**Nuclear transcription factor Y subunit gamma (Nfyc) in Mus musculus**

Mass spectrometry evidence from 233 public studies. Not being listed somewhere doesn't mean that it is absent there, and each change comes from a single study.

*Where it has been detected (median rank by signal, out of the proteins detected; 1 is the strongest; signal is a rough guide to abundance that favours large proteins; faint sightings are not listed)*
orthotopic ovarian tumor  #270 of 930 (1 study)
pluripotent stem cells  #800 of 7000 (1 study)
CGR8 cells  #960 of 6000 (1 study)
spinal cord stem cell cultures  #1600 of 7700 (1 study)
ovary  #1800 of 7900 (1 study)
thymus  #1900 of 7900 (2 studies, 1600 to 2200)
blastocyst  #1500 of 5200 (2 studies, 860 to 2200)
mIMCD3 cells  #1700 of 5400 (1 study)
activated B cells  #2000 of 7800 (2 studies, 1600 to 2400)
natural killer cells  #1600 of 4600 (2 studies, 1400 to 1700)
neural stem cells  #1800 of 6000 (2 studies, 1500 to 2100)
CD4+ T cells  #1900 of 6600 (8 studies, middle half 1700 to 2400)
neural retina  #2000 of 6200 (2 studies, 2000 to 2100)
pancreatic islets  #2400 of 8400 (3 studies, 1400 to 4000)
spleen  #2300 of 7800 (8 studies, middle half 2200 to 2800)
embryonic cerebral cortex  #2100 of 6200 (2 studies, 2000 to 2100)
microglia  #2100 of 6300 (7 studies, 1300 to 3800)
bone marrow inflammatory monocytes  #2200 of 6700 (1 study)
glomerulus  #2100 of 6300 (1 study)
spleen B cells  #2200 of 5900 (2 studies, 2100 to 2200)
CD8+ T cells  #2400 of 6800 (10 studies, middle half 1800 to 3500)
embryonic stem cells  #2100 of 5100 (22 studies, middle half 1600 to 2800)
neocortex  #2100 of 5100 (1 study)
intestine  #2600 of 7800 (2 studies, 2400 to 2900)
retina  #2200 of 5400 (6 studies, 1100 to 3700)
leukemia stem cells  #2300 of 6100 (2 studies, 2200 to 2500)
peritoneal macrophages  #2500 of 6800 (1 study)
forearm bone  #2400 of 6400 (1 study)
splenic red pulp macrophages  #2400 of 6400 (1 study)
pelvis  #2400 of 6100 (1 study)
head  #2400 of 5800 (1 study)
neuroblastoma tumor  #2800 of 8200 (2 studies, 2800 to 2900)
calvaria  #2100 of 4600 (1 study)
femur  #2500 of 6200 (1 study)
lung adenocarcinoma cells  #2400 of 5500 (1 study)
naive CD4+ T cells  #2200 of 4500 (1 study)
pancreatic cancer organoids  #2300 of 5100 (1 study)
T cells  #2700 of 6800 (2 studies, 2600 to 2800)
liver sinusoidal endothelial cells  #2600 of 6500 (1 study)
T-cell blasts  #2100 of 4100 (1 study)
muscle stem cells  #2500 of 5900 (2 studies, 2400 to 2600)
spleen T cells  #1900 of 3300 (1 study)
anterior presomitic mesoderm  #2900 of 7500 (1 study)
somites  #2900 of 7500 (1 study)
retinal progenitor cells  #2400 of 4700 (1 study)
C2C12 cells  #2700 of 6100 (2 studies, 2200 to 3100)
primary myoblasts  #2700 of 6000 (1 study)
pancreas  #3000 of 7400 (2 studies, 2800 to 3200)
embryo head  #3000 of 7400 (1 study)
small cell lung cancer cells  #2700 of 5700 (1 study)
B16-F10 cells  #3000 of 7400 (1 study)
morula  #2300 of 4300 (2 studies, 1700 to 3000)
preMegE bone marrow progenitors  #2300 of 4200 (1 study)
Hepa 1-6 cells  #2800 of 6100 (2 studies, 1600 to 4100)
gastruloids  #2600 of 5000 (1 study)
γδT17 cells  #2800 of 6100 (1 study)
lung  #3300 of 7900 (7 studies, 2200 to 4600)
posterior presomitic mesoderm  #3200 of 7400 (1 study)
astrocytes  #3100 of 6800 (2 studies, 2900 to 3200)
B cells  #3100 of 6800 (2 studies, 1900 to 4200)
preCFU-E bone marrow progenitors  #2500 of 4400 (1 study)
Neuro-2a cells  #3200 of 6900 (3 studies, 2400 to 3700)
naive CD8+ T cells  #2600 of 4700 (2 studies, 2400 to 2800)
pancreatic cancer cells  #3200 of 7100 (1 study)
embryo  #2900 of 5700 (1 study)
cerebellum  #3100 of 6300 (6 studies, 2200 to 4700)
fetal liver HSPCs  #2300 of 3300 (1 study)
lineage-negative bone marrow cells  #2500 of 4000 (1 study)
glomeruli  #3900 of 9700 (1 study)
MEF cells  #2900 of 5100 (1 study)
marginal zone B cells  #2800 of 4900 (1 study)
mini-oocytes  #3100 of 6000 (1 study)
splenic marginal zone B cells  #2800 of 4900 (1 study)
Ba/F3 cells  #3000 of 5700 (1 study)
bone marrow pro/pre-B cells  #2600 of 4200 (1 study)
bone marrow neutrophils  #2500 of 3800 (2 studies, 2400 to 2700)
iKras PDAC cells  #2900 of 5100 (1 study)
intestinal epithelial cells  #3500 of 7300 (1 study)
cortical cultures  #2700 of 4200 (1 study)
BMA3.1A7 cells  #3100 of 5500 (1 study)
J774A.1 cells  #3200 of 5900 (1 study)
brain endothelial cells  #3300 of 6400 (2 studies, 3300 to 3400)
lung tumor  #2800 of 4400 (1 study)
colon  #4000 of 8800 (3 studies, 2500 to 5900)
subcutaneous white adipose tissue  #3300 of 6100 (3 studies, 3000 to 3800)
spinal cord macrophages  #3900 of 8400 (1 study)
adipose tissue  #3500 of 6500 (1 study)
spermatogonia  #3700 of 7300 (1 study)
NIH-3T3 cells  #3600 of 6800 (2 studies, 3200 to 4000)
activated CD4+ T cells  #3000 of 4600 (2 studies)
Paneth cells (Mus musculus with Salmonella enterica)  #3000 of 4600 (1 study)
RAW264.7 cells  #3200 of 5300 (3 studies, 3000 to 4200)
cytotoxic T cells  #3700 of 6700 (4 studies, 2600 to 4000)
Th2 cells  #3800 of 7200 (2 studies, 3200 to 4400)
MutuDC cells  #3200 of 5200 (1 study)
embryonic fibroblasts  #3800 of 6900 (9 studies, middle half 3200 to 4400)
skeletal muscle  #3900 of 7500 (2 studies, 3000 to 4900)
Paneth cells  #3100 of 4600 (1 study)
small intestine epithelium  #3200 of 4900 (1 study)
NSC-34 cells  #3600 of 6300 (1 study)
mast cells  #3700 of 6600 (1 study)
ML-1 cells  #3900 of 7100 (1 study)
BV-2 cells  #3900 of 7100 (2 studies, 3300 to 4500)
testis  #4300 of 8400 (3 studies, 4100 to 5000)
preosteoclasts  #3500 of 5600 (1 study)
bone marrow-derived macrophages  #3700 of 6200 (5 studies, 2400 to 4000)
LLC cells  #3500 of 5500 (1 study)
blood progenitor cells  #4300 of 8300 (1 study)
N9 microglia  #3800 of 6300 (1 study)
cardiac outflow tract  #3800 of 6200 (1 study)
paw skin  #4000 of 6900 (2 studies, 3800 to 4300)
Th17 cells  #3800 of 6000 (1 study)
immortalized macrophages  #3400 of 4900 (1 study)
subcutaneous adipose tissue  #4600 of 8700 (1 study)
hepatocytes  #4100 of 7100 (2 studies, 3500 to 4800)
brown adipose tissue  #4100 of 7000 (2 studies, 3800 to 4500)
gonadal adipose tissue  #4000 of 6400 (1 study)
kidney  #4300 of 7700 (6 studies, 1800 to 7100)
IMG microglial cells  #4400 of 7700 (2 studies, 3400 to 5400)
fibroblasts  #4000 of 6400 (2 studies, 3000 to 4900)
lymph node T cells  #4200 of 7000 (1 study)
cultured microglia  #4200 of 7000 (1 study)
hematopoietic progenitor cells  #4200 of 6600 (1 study)
visceral adipose tissue  #4800 of 8700 (1 study)
kidney glomerulus  #4800 of 8800 (1 study)
brain  #4600 of 7700 (2 studies, 4400 to 4700)
B16 cells  #3900 of 5600 (1 study)
LM3 cells  #4000 of 5800 (1 study)
colon epithelial cells  #4600 of 7700 (1 study)
liver  #4400 of 6900 (16 studies, middle half 3600 to 4700)
large intestine  #4500 of 7300 (1 study)
lung fibroblasts  #4500 of 7100 (1 study)
hippocampus  #5100 of 8400 (1 study)
cerebral cortex  #4600 of 6800 (1 study)
forebrain  #4900 of 7600 (1 study)
spermatocytes  #4800 of 7000 (1 study)
round spermatids  #4900 of 7000 (1 study)
thoracic aorta  #5400 of 7900 (1 study)
MIN6 cells  #5800 of 8300 (1 study)

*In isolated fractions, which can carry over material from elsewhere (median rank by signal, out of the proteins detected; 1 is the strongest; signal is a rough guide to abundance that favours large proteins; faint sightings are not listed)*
C2C12 cells, nucleus  #1200 of 5800 (1 study)
bone marrow, membranes  #1600 of 8500 (1 study)
stem cells, chromatin  #1200 of 4300 (1 study)
embryonic stem cells, nucleus  #1700 of 6700 (1 study)
brain microvessels, microvascular fragments  #2700 of 9100 (1 study)

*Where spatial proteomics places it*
nuclear chromatin  E14TG2a cells
chromatin  E14TG2a cells

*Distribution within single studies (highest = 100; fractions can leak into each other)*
blastocyst 100, morula 63, 8-cell embryo 49, late 2-cell embryo 30, down to MII oocytes 18
microglia 100, BV-2 cells 8, cultured microglia 6
cerebellum 100, cerebral cortex 30
fractions of neural stem cells: nucleus 100, whole 23, cytosol 19

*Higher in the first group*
rapamycin vs no rapamycin, both with anti-IgM + anti-CD40 + IL-4 — primary B cells from mouse lymph nodes, activated in culture — 2-fold (n=3)
MYCi361 vs untreated, both activated — primary B cells from mouse lymph nodes — 1.6-fold (n=3)
LPS (6 h) vs untreated — immortalized mouse macrophages (wild type) — 1.6-fold (n=3)
low arginine vs normal arginine medium, both with DMSO — mouse MBEC4 brain microvascular endothelial cells — 1.7-fold (n=3)

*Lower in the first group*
LPS + IL-4 stimulation vs naive — primary B cells from mouse lymph nodes, activated in culture — 2.9-fold (n=3)
activated vs naive — primary B cells from mouse lymph nodes — 2.1-fold (n=3)
LPS and IL-4 (24 h) vs naive — CD19+ B cells sorted from lymph nodes of adult C57BL/6 mice — 2.4-fold (n=3)
anti-CD40 (40 h) vs naive — B cells purified from lymph nodes of adult C57BL/6 mice — 1.7-fold (n=3)
anti-CD40 + IL-4 (40 h) vs naive — B cells purified from lymph nodes of adult C57BL/6 mice — 2.7-fold (n=3)
anti-IgM (40 h) vs naive — B cells purified from lymph nodes of adult C57BL/6 mice — 3-fold (n=3)
anti-IgM + anti-CD40 (40 h) vs naive — B cells purified from lymph nodes of adult C57BL/6 mice — 3.2-fold (n=3); this study has 2 more such comparisons
4 weeks vs 1 week of age — brain of C57BL/6J mice — 1.9-fold (n=9)
CD3/CD28 stimulation for 48 h vs not stimulated, Foxk1 knockout — CD8+ T cells from wild-type mice — 2.8-fold (n=4)
4 weeks vs 1 week of age — kidney of C57BL/6J mice — 1.8-fold (n=10)
Slc6a6 (TauT) knockout vs wild type — Lin-negative leukemia stem cells sorted from spleens of leukemic mice — 1.6-fold (n=5)
32 °C vs 37 °C, both in 350 mOsm/l medium — quiescent primary lung fibroblasts from mice, grown to confluence in culture — 1.3-fold (n=2)
beta-cell Vps41 knockout vs floxed control — pancreatic islets of female mice — 1.5-fold (n=3)

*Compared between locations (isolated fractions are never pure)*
brain capillary fraction vs whole brain lysate — Mus musculus — 2.5-fold higher (n=4)
nucleus vs whole cell input — mouse neural stem cells — 4.4-fold higher (n=4)
nucleus vs cytosol — mouse neural stem cells — 5.5-fold higher (n=4)
outer nuclear layer vs photoreceptor segments, in control mice — Mus musculus — 4.4-fold higher (n=6)
TIS vs parental cell lysate — Mus musculus T-cell blasts — 2.8-fold lower (n=3)
exosomes vs parental cell lysate — Mus musculus T-cell blasts — 7.4-fold lower (n=3)